# FRYL, FRY like transcription coactivator, Chlorocebus sabaeus

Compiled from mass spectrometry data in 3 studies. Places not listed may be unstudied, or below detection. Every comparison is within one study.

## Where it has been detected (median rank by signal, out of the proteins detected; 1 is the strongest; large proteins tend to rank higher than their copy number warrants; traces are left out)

• Vero E6 cells (Chlorocebus sabaeus with Severe acute respiratory syndrome coronavirus 2)	#2200 of 4300 (2 studies, 1600 to 2800)
• Vero E6 cells	#2900 of 6100 (1 study)
• COS-7 cells	#4300 of 7900 (1 study)